**Proteins in mitochondria isolated from Saccharomyces cerevisiae, wild-type and rho0 cells combined (rows 1–373 of 2985)**

Wild-type yeast and a rho0 strain, which has lost its mitochondrial DNA and therefore cannot make the mitochondrially encoded respiratory-chain and ATP synthase subunits, were grown on glucose with either heavy or light lysine and arginine. Equal cell amounts of the two strains were mixed before mitochondria were isolated by differential centrifugation. The list reflects the combined protein content of both strains' mitochondrial preparations.

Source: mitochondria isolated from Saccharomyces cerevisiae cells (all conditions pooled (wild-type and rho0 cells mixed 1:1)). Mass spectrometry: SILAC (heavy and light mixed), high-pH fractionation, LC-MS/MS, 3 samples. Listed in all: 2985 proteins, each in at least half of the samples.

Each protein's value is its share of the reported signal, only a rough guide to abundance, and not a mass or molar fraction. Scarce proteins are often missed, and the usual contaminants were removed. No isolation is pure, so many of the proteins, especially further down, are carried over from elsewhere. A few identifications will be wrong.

Import motor subunit, mitochondrial (SSC1): 24000 ppm; Aconitate hydratase, mitochondrial (ACO1): 23000 ppm; Heat shock protein 60, mitochondrial (HSP60): 22000 ppm; Ketol-acid reductoisomerase, mitochondrial (ILV5): 14000 ppm; Non-selective voltage-gated ion channel 1 (POR1): 14000 ppm; ATP synthase subunit beta, mitochondrial (ATP2): 12000 ppm; ATP synthase subunit alpha, mitochondrial (ATP1): 11000 ppm; Isocitrate dehydrogenase [NAD] subunit 2, mitochondrial (IDH2): 7800 ppm; Branched-chain-amino-acid aminotransferase, mitochondrial (BAT1): 7000 ppm; Isocitrate dehydrogenase [NAD] subunit 1, mitochondrial (IDH1): 6800 ppm; ADP,ATP carrier protein 2 (PET9): 6700 ppm; Pyruvate kinase 1 (CDC19): 6700 ppm; Acetyl-CoA carboxylase (ACC1): 6100 ppm; Sphingolipid long chain base-responsive protein PIL1 (PIL1): 6000 ppm; Elongation factor 2 (EFT1): 5900 ppm; Dihydroxy-acid dehydratase, mitochondrial (ILV3): 5600 ppm; Elongation factor 3A (YEF3): 5500 ppm; Acetolactate synthase catalytic subunit, mitochondrial (ILV2): 5400 ppm; Phosphoglycerate kinase (PGK1): 5400 ppm; Small ribosomal subunit protein uS13B (RPS18B/RPS18A): 5300 ppm; Histone H4 (HHF1): 4800 ppm; Mitochondrial phosphate carrier protein (MIR1): 4600 ppm; Protein SCP160 (SCP160): 4600 ppm; Isocitrate dehydrogenase [NADP], mitochondrial (IDP1): 4600 ppm; Mitochondrial import receptor subunit TOM70 (TOM70): 4500 ppm; D-lactate dehydrogenase [cytochrome] 1, mitochondrial (DLD1): 4400 ppm; Nucleolar protein 56 (NOP56): 4200 ppm; Large ribosomal subunit protein uL3 (RPL3): 4200 ppm.
Dihydrolipoyl dehydrogenase, mitochondrial (LPD1): 4200 ppm; External NADH-ubiquinone oxidoreductase 1, mitochondrial (NDE1): 4200 ppm; Sphingolipid long chain base-responsive protein LSP1 (LSP1): 4100 ppm; Pyruvate dehydrogenase E1 component subunit alpha, mitochondrial (PDA1): 4100 ppm; 10 kDa heat shock protein, mitochondrial (HSP10): 4100 ppm; Small ribosomal subunit protein uS7 (RPS5): 4100 ppm; Small ribosomal subunit protein uS3 (RPS3): 4000 ppm; Cytochrome b-c1 complex subunit 2, mitochondrial (QCR2): 4000 ppm; Nucleolar protein 58 (NOP58): 3900 ppm; Alcohol dehydrogenase 3, mitochondrial (ADH3): 3800 ppm; Large ribosomal subunit protein uL14B (RPL23B/RPL23A): 3800 ppm; Protein disulfide-isomerase (PDI1): 3800 ppm; Large ribosomal subunit protein eL20B (RPL20B/RPL20A): 3700 ppm; Actin (ACT1): 3700 ppm; Serine hydroxymethyltransferase, mitochondrial (SHM1): 3600 ppm; Small ribosomal subunit protein uS2B (RPS0B/RPS0A): 3500 ppm; Large ribosomal subunit protein uL10 (RPP0): 3500 ppm; Dihydrolipoyllysine-residue acetyltransferase component of pyruvate dehydrogenase complex, mitochondrial (LAT1): 3400 ppm; Phosphoglycerate mutase 1 (GPM1): 3400 ppm; Small ribosomal subunit protein eS17B (RPS17B/RPS17A): 3400 ppm; Alcohol dehydrogenase 1 (ADH1): 3300 ppm; Reticulon-like protein 1 (RTN1): 3300 ppm; Large ribosomal subunit protein eL13B (RPL13B/RPL13A): 3300 ppm; Long-chain-fatty-acid--CoA ligase 1 (FAA1): 3200 ppm; Pleiotropic ABC efflux transporter of multiple drugs (PDR5): 3200 ppm; Dolichol-phosphate mannosyltransferase (DPM1): 3100 ppm; Small ribosomal subunit protein eS8B (RPS8B/RPS8A): 3100 ppm; Potassium-activated aldehyde dehydrogenase, mitochondrial (ALD4): 3100 ppm.
Endoplasmic reticulum transmembrane helix translocase (SPF1): 3100 ppm; Small ribosomal subunit protein eS4B (RPS4B/RPS4A): 3000 ppm; Sterol 24-C-methyltransferase ERG6 (ERG6): 3000 ppm; Large ribosomal subunit protein eL19 (RPL19B/RPL19A): 3000 ppm; SRP-independent targeting protein 3 (PHO88): 2900 ppm; Glyceraldehyde-3-phosphate dehydrogenase 3 (TDH3): 2900 ppm; Pyruvate decarboxylase isozyme 1 (PDC1): 2900 ppm; Small ribosomal subunit protein uS17B (RPS11B/RPS11A): 2900 ppm; Mitochondrial import receptor subunit TOM40 (TOM40): 2900 ppm; D-arabinono-1,4-lactone oxidase (ALO1): 2800 ppm; Cytochrome b-c1 complex subunit 1, mitochondrial (COR1): 2800 ppm; Acetolactate synthase small subunit, mitochondrial (ILV6): 2800 ppm; Small ribosomal subunit protein RACK1 (ASC1): 2800 ppm; Eukaryotic translation initiation factor 5A-1 (HYP2): 2700 ppm; Mitochondrial protein import protein MAS5 (YDJ1): 2700 ppm; Lanosterol 14-alpha demethylase CYP51 (ERG11): 2700 ppm; rRNA 2'-O-methyltransferase fibrillarin (NOP1): 2700 ppm; Large ribosomal subunit protein uL1B (RPL1B/RPL1A): 2700 ppm; NAD-dependent malic enzyme, mitochondrial (MAE1): 2600 ppm; Heat shock protein 78, mitochondrial (HSP78): 2600 ppm; Large ribosomal subunit protein uL18 (RPL5): 2600 ppm; Pyruvate dehydrogenase E1 component subunit beta, mitochondrial (PDB1): 2600 ppm; Large ribosomal subunit protein uL2B (RPL2B/RPL2A): 2600 ppm; Threonine dehydratase, mitochondrial (ILV1): 2600 ppm; Large ribosomal subunit protein uL29B (RPL35B/RPL35A): 2500 ppm; Large ribosomal subunit protein uL23 (RPL25): 2500 ppm; Large ribosomal subunit protein uL11B (RPL12B/RPL12A): 2400 ppm; Large ribosomal subunit protein uL15 (RPL28): 2400 ppm.
Citrate synthase, mitochondrial (CIT1): 2400 ppm; Protein MMF1, mitochondrial (MMF1): 2400 ppm; Large ribosomal subunit protein P2B (RPP2B): 2300 ppm; Mitochondrial import inner membrane translocase subunit TIM9 (TIM9): 2300 ppm; Squalene synthase ERG9 (ERG9): 2300 ppm; Large ribosomal subunit protein uL16 (RPL10): 2300 ppm; Malate dehydrogenase, mitochondrial (MDH1): 2300 ppm; Large ribosomal subunit protein eL14B (RPL14B/RPL14A): 2300 ppm; Small ribosomal subunit protein eS6B (RPS6B/RPS6A): 2200 ppm; Small ribosomal subunit protein uS4B (RPS9B/RPS9A): 2200 ppm; Small ribosomal subunit protein uS9B (RPS16B/RPS16A): 2200 ppm; Protein ZEO1 (ZEO1): 2200 ppm; Small ribosomal subunit protein uS8B (RPS22B/RPS22A): 2200 ppm; Small ribosomal subunit protein eS24B (RPS24B/RPS24A): 2200 ppm; Heat shock protein SSA2 (SSA2): 2200 ppm; Large ribosomal subunit protein eL32 (RPL32): 2100 ppm; Phosphatidylinositol-3-phosphatase SAC1 (SAC1): 2100 ppm; Cell division control protein 48 (CDC48): 2100 ppm; Small ribosomal subunit protein uS10 (RPS20): 2100 ppm; C-1-tetrahydrofolate synthase, mitochondrial (MIS1): 2100 ppm; Fructose-bisphosphate aldolase (FBA1): 2100 ppm; Tricalbin-3 (TCB3): 2000 ppm; Small ribosomal subunit protein eS27B (RPS27B/RPS27A): 2000 ppm; Enolase 2 (ENO2): 2000 ppm; ATP synthase subunit gamma, mitochondrial (ATP3): 2000 ppm; 13 kDa ribonucleoprotein-associated protein (SNU13): 2000 ppm; Phosphatidylethanolamine N-methyltransferase (CHO2): 2000 ppm; V-type proton ATPase catalytic subunit A (VMA1): 2000 ppm.
Protein YOP1 (YOP1): 2000 ppm; Large ribosomal subunit protein eL27B (RPL27B/RPL27A): 2000 ppm; Small ribosomal subunit protein eS12 (RPS12): 1900 ppm; Aldehyde dehydrogenase 5, mitochondrial (ALD5): 1900 ppm; NADH-cytochrome b5 reductase 2 (MCR1): 1900 ppm; Large ribosomal subunit protein uL5B (RPL11B/RPL11A): 1800 ppm; Elongation factor Tu, mitochondrial (TUF1): 1800 ppm; DNA-directed RNA polymerase I subunit RPA190 (RPA190): 1800 ppm; GTP-binding protein RHO1 (RHO1): 1800 ppm; NADPH--cytochrome P450 reductase (NCP1): 1800 ppm; Large ribosomal subunit protein eL18B (RPL18B/RPL18A): 1700 ppm; Mitochondrial inner membrane i-AAA protease supercomplex subunit YME1 (YME1): 1700 ppm; Vesicle-associated membrane protein-associated protein SCS2 (SCS2): 1700 ppm; Nuclear localization sequence-binding protein (NSR1): 1700 ppm; Histone H2A.2 (HTA2/HTA1): 1700 ppm; Coatomer subunit alpha (COP1): 1700 ppm; Mitochondrial import inner membrane translocase subunit TIM50 (TIM50): 1700 ppm; 2-oxoglutarate dehydrogenase, mitochondrial (KGD1): 1700 ppm; Mitochondrial import inner membrane translocase subunit TIM23 (TIM23): 1700 ppm; Coatomer subunit gamma (SEC21): 1600 ppm; 1,3-beta-glucan synthase component FKS1 (FKS1): 1600 ppm; Small ribosomal subunit protein uS19 (RPS15): 1600 ppm; Dolichyl-phosphate-mannose--protein mannosyltransferase 2 (PMT2): 1600 ppm; Succinate--CoA ligase [ADP-forming] subunit alpha, mitochondrial (LSC1): 1600 ppm; Flavohemoprotein (YHB1): 1600 ppm; Medium-chain fatty acid ethyl ester synthase/esterase 2 (EHT1): 1600 ppm; Small ribosomal subunit protein uS5 (RPS2): 1600 ppm; DnaJ homolog 1, mitochondrial (MDJ1): 1500 ppm.
Small ribosomal subunit protein eS21A (RPS21A/RPS21B): 1500 ppm; Small ribosomal subunit protein uS15 (RPS13): 1500 ppm; rRNA biogenesis protein RRP5 (RRP5): 1500 ppm; ATP synthase subunit 5, mitochondrial (ATP5): 1500 ppm; Prohibitin-1 (PHB1): 1500 ppm; H/ACA ribonucleoprotein complex subunit CBF5 (CBF5): 1500 ppm; Large ribosomal subunit protein eL30 (RPL30): 1500 ppm; Small ribosomal subunit protein eS28A (RPS28A/RPS28B): 1400 ppm; ATP-dependent RNA helicase DED1 (DED1): 1400 ppm; Elongation factor 1-beta (EFB1): 1400 ppm; C-8 sterol isomerase ERG2 (ERG2): 1400 ppm; Trehalose synthase complex regulatory subunit TSL1 (TSL1): 1400 ppm; Nuclear segregation protein BFR1 (BFR1): 1400 ppm; Low-affinity glucose transporter HXT3 (HXT3): 1400 ppm; Prohibitin-2 (PHB2): 1400 ppm; Protein translocation protein SEC63 (SEC63): 1400 ppm; Mitochondrial import inner membrane translocase subunit TIM44 (TIM44): 1400 ppm; DNA-directed RNA polymerase I subunit RPA135 (RPA135): 1400 ppm; Large ribosomal subunit protein P2A (RPP2A): 1400 ppm; Elongation factor 1-gamma 2 (TEF4): 1300 ppm; V-type proton ATPase subunit a, vacuolar isoform (VPH1): 1300 ppm; Rotenone-insensitive NADH-ubiquinone oxidoreductase, mitochondrial (NDI1): 1300 ppm; Histone H3 (HHT1): 1300 ppm; ATP-dependent RNA helicase MSS116, mitochondrial (MSS116): 1300 ppm; Phosphatidate cytidylyltransferase (CDS1): 1300 ppm; Cell division control protein 3 (CDC3): 1300 ppm; Lon protease homolog, mitochondrial (PIM1): 1300 ppm; Delta-1-pyrroline-5-carboxylate dehydrogenase, mitochondrial (PUT2): 1300 ppm.
Presequence protease, mitochondrial (CYM1): 1300 ppm; Polyadenylate-binding protein, cytoplasmic and nuclear (PAB1): 1300 ppm; Protein SEY1 (SEY1): 1300 ppm; CAAX prenyl protease 1 (STE24): 1300 ppm; Mitochondrial oxaloacetate transport protein (OAC1): 1300 ppm; ATPase GET3 (GET3): 1300 ppm; Altered inheritance of mitochondria protein 9, mitochondrial (AIM9): 1200 ppm; Mitochondrial distribution and morphology protein 38 (MDM38): 1200 ppm; MICOS complex subunit MIC60 (MIC60): 1200 ppm; eIF-2-alpha kinase activator GCN1 (GCN1): 1200 ppm; Heat shock protein homolog SSE1 (SSE1): 1200 ppm; ARS-binding factor 2, mitochondrial (ABF2): 1200 ppm; Heat shock protein SSA1 (SSA1): 1200 ppm; Succinate dehydrogenase [ubiquinone] flavoprotein subunit, mitochondrial (SDH1): 1200 ppm; Vacuolar protein sorting-associated protein 1 (VPS1): 1200 ppm; Squalene epoxidase ERG1 (ERG1): 1200 ppm; Large ribosomal subunit protein uL13B (RPL16B): 1100 ppm; Single-stranded DNA-binding protein RIM1, mitochondrial (RIM1): 1100 ppm; Mitochondrial import receptor subunit TOM5 (TOM5): 1100 ppm; ATP synthase subunit 4, mitochondrial (ATP4): 1100 ppm; Coatomer subunit beta (SEC26): 1100 ppm; Probable DNA-binding protein SNT1 (SNT1): 1100 ppm; Glycine dehydrogenase (decarboxylating), mitochondrial (GCV2): 1100 ppm; Cytochrome c oxidase subunit 6, mitochondrial (COX6): 1100 ppm; Coatomer subunit beta' (SEC27): 1100 ppm; Dolichyl-phosphate-mannose--protein mannosyltransferase 1 (PMT1): 1100 ppm; Serine palmitoyltransferase 2 (LCB2): 1100 ppm; Small ribosomal subunit protein eS19B (RPS19B/RPS19A): 1100 ppm.
Peptidyl-prolyl cis-trans isomerase C, mitochondrial (CPR3): 1100 ppm; Mitochondrial import receptor subunit TOM20 (TOM20): 1100 ppm; Large ribosomal subunit protein eL15A (RPL15A): 1000 ppm; Protein MRH1 (MRH1): 1000 ppm; Nucleoporin NSP1 (NSP1): 1000 ppm; Mitochondrial escape protein 2 (YME2): 1000 ppm; Mitochondrial import receptor subunit TOM22 (TOM22): 1000 ppm; Acyl-CoA desaturase 1 (OLE1): 1000 ppm; Large ribosomal subunit protein eL43B (RPL43B/RPL43A): 1000 ppm; Glucose-signaling factor 2 (GSF2): 1000 ppm; 6-phosphogluconate dehydrogenase, decarboxylating 1 (GND1): 1000 ppm; Mitochondrial GTP/GDP carrier protein 1 (GGC1): 1000 ppm; Homoisocitrate dehydrogenase, mitochondrial (LYS12): 990 ppm; Cell division control protein 12 (CDC12): 980 ppm; Eisosome protein 1 (EIS1): 970 ppm; UPF0674 endoplasmic reticulum membrane protein YNR021W (YNR021W): 970 ppm; Mitochondrial import inner membrane translocase subunit TIM10 (TIM10): 960 ppm; Fumarate hydratase, mitochondrial (FUM1): 950 ppm; Small ribosomal subunit protein eS1B (RPS1B): 950 ppm; Pentafunctional AROM polypeptide (ARO1): 940 ppm; Sec sixty-one protein homolog (SSH1): 940 ppm; Cytochrome c1, heme protein, mitochondrial (CYT1): 940 ppm; Pre-mRNA-splicing factor ATP-dependent RNA helicase PRP43 (PRP43): 940 ppm; ATP-dependent RNA helicase HAS1 (HAS1): 920 ppm; Cytochrome c isoform 1 (CYC1): 920 ppm; Ferrochelatase, mitochondrial (HEM15): 920 ppm; Cell division control protein 10 (CDC10): 910 ppm; Protein AST1 (AST1): 910 ppm.
NADH-cytochrome b5 reductase 1 (CBR1): 900 ppm; Protein CBP3, mitochondrial (CBP3): 890 ppm; Cysteine desulfurase, mitochondrial (NFS1): 890 ppm; Plasma membrane-associated coenzyme Q6 reductase PGA3 (PGA3): 890 ppm; Small ribosomal subunit protein eS7A (RPS7A): 890 ppm; Protein transport protein SSS1 (SSS1): 890 ppm; 5'-3' exoribonuclease 1 (XRN1): 880 ppm; tRNA threonylcarbamoyladenosine dehydratase 2 (TCD2): 880 ppm; Citrate/oxoglutarate carrier protein (YHM2): 870 ppm; Mitochondrial acidic protein MAM33 (MAM33): 860 ppm; Large ribosomal subunit protein uL13A (RPL16A): 860 ppm; Large ribosomal subunit protein eL38 (RPL38): 840 ppm; Serine palmitoyltransferase 1 (LCB1): 840 ppm; Cytochrome b-c1 complex subunit Rieske, mitochondrial (RIP1): 840 ppm; Single-stranded nucleic acid-binding protein (SBP1): 840 ppm; 5-methyltetrahydropteroyltriglutamate--homocysteine methyltransferase (MET6): 830 ppm; Sphingosine-1-phosphate lyase (DPL1): 830 ppm; Very-long-chain 3-oxoacyl-CoA reductase (IFA38): 830 ppm; Clustered mitochondria protein 1 (CLU1): 830 ppm; Large ribosomal subunit protein eL34A (RPL34A/RPL34B): 830 ppm; Outer spore wall assembly protein SHE10 (SHE10): 830 ppm; 3-hydroxy-3-methylglutaryl-coenzyme A reductase 1 (HMG1): 820 ppm; Protein transport protein SEC23 (SEC23): 820 ppm; ATP-dependent RNA helicase eIF4A (TIF1): 820 ppm; CDP-diacylglycerol--serine O-phosphatidyltransferase (CHO1): 810 ppm; Protein transport protein SEC61 (SEC61): 810 ppm; Ribosome-associated molecular chaperone SSB1 (SSB1): 800 ppm; Protein SIS1 (SIS1): 800 ppm.
Nucleoporin NIC96 (NIC96): 800 ppm; ATP synthase subunit d, mitochondrial (ATP7): 800 ppm; Multiprotein-bridging factor 1 (MBF1): 790 ppm; Putative aldehyde dehydrogenase-like protein YHR039C (MSC7): 790 ppm; Sideroflexin FSF1 (FSF1): 790 ppm; Mitochondrial dicarboxylate transporter (DIC1): 790 ppm; C-22 sterol desaturase ERG5 (ERG5): 780 ppm; Tricalbin-1 (TCB1): 780 ppm; ATP synthase subunit H, mitochondrial (ATP14): 770 ppm; Large ribosomal subunit protein mL44 (MRPL3): 770 ppm; Increased sodium tolerance protein 2 (IST2): 770 ppm; Low-affinity glucose transporter HXT1 (HXT1): 770 ppm; ATP-dependent 6-phosphofructokinase subunit alpha (PFK1): 750 ppm; Succinate--CoA ligase [ADP-forming] subunit beta, mitochondrial (LSC2): 750 ppm; Probable electron transfer flavoprotein-ubiquinone oxidoreductase, mitochondrial (CIR2): 740 ppm; 3-keto-steroid reductase ERG27 (ERG27): 740 ppm; Small ribosomal subunit protein eS1A (RPS1A): 730 ppm; Cytochrome c oxidase subunit 4, mitochondrial (COX4): 730 ppm; Enoyl-[acyl-carrier-protein] reductase, mitochondrial (ETR1): 730 ppm; Vacuolar transporter chaperone complex subunit 4 (VTC4): 730 ppm; Mitochondrial outer membrane protein OM45 (OM45): 720 ppm; Sterol-4-alpha-carboxylate 3-dehydrogenase ERG26, decarboxylating (ERG26): 710 ppm; Oxalate--CoA ligase (PCS60): 710 ppm; Dihydrolipoyllysine-residue succinyltransferase component of 2-oxoglutarate dehydrogenase complex, mitochondrial (KGD2): 710 ppm; Ras-related protein SEC4 (SEC4): 710 ppm; U3 small nucleolar RNA-associated protein 10 (UTP10): 710 ppm; GrpE protein homolog, mitochondrial (MGE1): 710 ppm; Nucleoporin POM152 (POM152): 700 ppm.
25S rRNA (cytosine(2870)-C(5))-methyltransferase (NOP2): 700 ppm; Dolichyl-phosphate-mannose--protein mannosyltransferase 4 (PMT4): 700 ppm; Elongation factor G, mitochondrial (MEF1): 700 ppm; V-type proton ATPase subunit d (VMA6): 690 ppm; GTP-binding protein YPT1 (YPT1): 690 ppm; Fatty acid synthase subunit beta (FAS1): 690 ppm; Serine/threonine-protein phosphatase PP1-2 (GLC7): 680 ppm; Serine hydroxymethyltransferase, cytosolic (SHM2): 680 ppm; Dolichyl-diphosphooligosaccharide--protein glycosyltransferase subunit 1 (OST1): 680 ppm; Fatty acid elongase 3 (ELO3): 670 ppm; Protein ERP1 (ERP1): 670 ppm; Malate dehydrogenase, peroxisomal (MDH3): 670 ppm; Putative mitochondrial cysteine synthase (MCY1): 660 ppm; 1-acyl-sn-glycerol-3-phosphate acyltransferase (SLC1): 660 ppm; H/ACA ribonucleoprotein complex subunit GAR1 (GAR1): 660 ppm; RNA cytidine acetyltransferase (KRE33): 660 ppm; Suppressor protein STM1 (STM1): 660 ppm; Glyceraldehyde-3-phosphate dehydrogenase 1 (TDH1): 660 ppm; Eukaryotic peptide chain release factor subunit 1 (SUP45): 660 ppm; Aspartate aminotransferase, cytoplasmic (AAT2): 660 ppm; D-2-hydroxyglutarate--pyruvate transhydrogenase DLD2 (DLD2): 650 ppm; Adenosylhomocysteinase (SAH1): 650 ppm; U3 small nucleolar RNA-associated protein 14 (UTP14): 640 ppm; Small ribosomal subunit protein eS25A (RPS25A/RPS25B): 640 ppm; Mitochondrial intermembrane space import and assembly protein 40 (MIA40): 640 ppm; Endosomal protein P24B (EMP24): 640 ppm; FK506-binding protein 4 (FPR4): 630 ppm; Mitochondrial 2-oxodicarboxylate carrier 2 (ODC2): 630 ppm.
Nucleoporin NUP157 (NUP157): 620 ppm; Mitochondrial import inner membrane translocase subunit TIM13 (TIM13): 620 ppm; RNA annealing protein YRA1 (YRA1): 620 ppm; Calmodulin (CMD1): 610 ppm; Peptidyl-prolyl cis-trans isomerase (FPR3): 610 ppm; Probable oxidoreductase AIM17 (AIM17): 610 ppm; Dolichyl-diphosphooligosaccharide--protein glycosyltransferase subunit WBP1 (WBP1): 610 ppm; Golgi SNAP receptor complex member 1 (GOS1): 610 ppm; Signal recognition particle receptor subunit alpha homolog (SRP101): 610 ppm; Phosphatidyl-N-methylethanolamine N-methyltransferase (OPI3): 610 ppm; Small ribosomal subunit protein eS7B (RPS7B): 600 ppm; Ceramide very long chain fatty acid hydroxylase SCS7 (SCS7): 600 ppm; Holocytochrome-c synthase (CYC3): 590 ppm; Peptidyl-prolyl cis-trans isomerase D (CPR5): 590 ppm; Mitochondrial import inner membrane translocase subunit TIM8 (TIM8): 590 ppm; ABC transporter ATP-binding protein ARB1 (ARB1): 590 ppm; 2-isopropylmalate synthase (LEU4): 580 ppm; Small COPII coat GTPase SAR1 (SAR1): 580 ppm; Magnesium-activated aldehyde dehydrogenase, cytosolic (ALD6): 580 ppm; Endoplasmic oxidoreductin-1 (ERO1): 580 ppm; Dolichyl-diphosphooligosaccharide--protein glycosyltransferase subunit STT3 (STT3): 580 ppm; Nucleolar complex protein 2 (NOC2): 580 ppm; Vacuolar protein 8 (VAC8): 570 ppm; V-type proton ATPase subunit B (VMA2): 570 ppm; Protoplast secreted protein 2 (PST2): 570 ppm; ATP-dependent bile acid permease (YBT1): 570 ppm; Pumilio homology domain family member 6 (PUF6): 560 ppm; Myo-inositol transporter 1 (ITR1): 560 ppm.
Large ribosomal subunit protein eL33A (RPL33A): 550 ppm; Alpha-1,2-mannosyltransferase MNN2 (MNN2): 550 ppm; Ribosome-associated complex subunit SSZ1 (SSZ1): 550 ppm; RNA-binding protein RMD9, mitochondrial (RMD9): 540 ppm; Heat shock protein 104 (HSP104): 540 ppm; Large ribosomal subunit protein bL12m (MNP1): 540 ppm; Endoplasmic reticulum vesicle protein 25 (ERV25): 540 ppm; Ubiquitin-ribosomal protein eS31 fusion protein (RPS31/UBI4): 530 ppm; Protein TOM71 (TOM71): 530 ppm; Endoplasmic reticulum transmembrane protein 3 (YET3): 530 ppm; Glyceraldehyde-3-phosphate dehydrogenase 2 (TDH2): 530 ppm; Alanine aminotransferase, mitochondrial (ALT1): 530 ppm; NADP-specific glutamate dehydrogenase 1 (GDH1): 530 ppm; Meiotic sister chromatid recombination protein 1 (MSC1): 520 ppm; Cytochrome B pre-mRNA-processing protein 6 (CBP6): 520 ppm; Large ribosomal subunit protein eL6B (RPL6B): 520 ppm; Probable electron transfer flavoprotein subunit beta (CIR1): 520 ppm; Large ribosomal subunit protein eL22A (RPL22A): 520 ppm; DNA-directed RNA polymerase I subunit RPA49 (RPA49): 520 ppm; Pyruvate dehydrogenase complex protein X component, mitochondrial (PDX1): 520 ppm; Signal recognition particle subunit SRP72 (SRP72): 520 ppm; Mitochondrial nuclease (NUC1): 520 ppm; Mitochondrial-processing peptidase subunit alpha (MAS2): 520 ppm; Heat shock protein STI1 (STI1): 520 ppm; Mitochondrial import inner membrane translocase subunit TIM16 (PAM16): 510 ppm; Large ribosomal subunit protein uL22A (RPL17A): 510 ppm; Cell division control protein 11 (CDC11): 510 ppm; Glycine cleavage system H protein, mitochondrial (GCV3): 510 ppm.
Triosephosphate isomerase (TPI1): 510 ppm; Uncharacterized mitochondrial membrane protein FMP10 (FMP10): 510 ppm; Mitochondrial inner membrane m-AAA protease component YTA12 (YTA12): 510 ppm; Seventh homolog of septin 1 (SHS1): 510 ppm; Fatty acid synthase subunit alpha (FAS2): 500 ppm; cAMP-dependent protein kinase regulatory subunit (BCY1): 500 ppm; Nucleoporin NUP192 (NUP192): 500 ppm; Mannosyl-oligosaccharide glucosidase (CWH41): 500 ppm; Small ribosomal subunit protein uS12B (RPS23B/RPS23A): 500 ppm.

Mitochondrial matrix and inner-membrane proteins lead the list, including the import motor Ssc1, the chaperonin Hsp60, aconitase, NAD-dependent isocitrate dehydrogenase subunits, branched-chain amino acid biosynthesis enzymes and ATP synthase alpha and beta. The preparation is crude: cytosolic translation factors such as Tef1, many ribosomal proteins, glycolytic enzymes, the plasma membrane ATPase Pma1, the eisosome proteins Pil1 and Lsp1 and the ER chaperone Kar2 also rank highly.